Title: Arabidopsis thaliana PAP25 – Purple acid phosphatase 25

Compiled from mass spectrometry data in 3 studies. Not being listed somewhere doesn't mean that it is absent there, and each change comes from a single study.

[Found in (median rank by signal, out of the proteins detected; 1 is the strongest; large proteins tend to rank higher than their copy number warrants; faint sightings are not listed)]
* mature pollen: no. 10 of 3700 (1 study)
* cultured cells: no. 73 of 3500 (1 study)

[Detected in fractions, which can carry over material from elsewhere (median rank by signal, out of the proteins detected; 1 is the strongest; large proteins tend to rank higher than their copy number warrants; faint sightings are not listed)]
* inflorescence, nuclei-enriched extract: no. 410 of 3200 (1 study)

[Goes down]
* phosphate vs phosphate-starved — Arabidopsis thaliana suspension cell cultures — 2.8x (n=4)
* phosphite vs phosphate-starved — Arabidopsis thaliana suspension cell cultures — 1.6x (n=4)
* phosphate vs phosphite — Arabidopsis thaliana suspension cell cultures — 1.8x (n=4)